# NCU02736 RRM domain-containing protein in Neurospora crassa

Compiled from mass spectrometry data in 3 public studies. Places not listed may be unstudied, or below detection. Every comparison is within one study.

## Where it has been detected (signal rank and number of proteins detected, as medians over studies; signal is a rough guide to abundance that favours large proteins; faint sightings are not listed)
- conidia	no. 550 of 3600 (1 study)
- mycelium	no. 1200 of 3600 (1 study)
- cultured cells	no. 1100 of 3200 (2 studies, 740 to 1500)